Os01g0615300 (Os01g0615300 protein), Oryza sativa [A0A0P0V594]

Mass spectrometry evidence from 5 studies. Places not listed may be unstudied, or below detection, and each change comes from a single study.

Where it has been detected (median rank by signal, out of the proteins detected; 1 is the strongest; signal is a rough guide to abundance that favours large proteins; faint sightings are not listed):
  seedling — no. 400 of 4200 (1 study)
  leaf — no. 600 of 7700 (4 studies, 240 to 1400)
  seed — no. 920 of 6000 (1 study)

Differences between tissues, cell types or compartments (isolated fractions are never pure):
  Oryza sativa | seed vs leaf | 3.1-fold lower (n=3)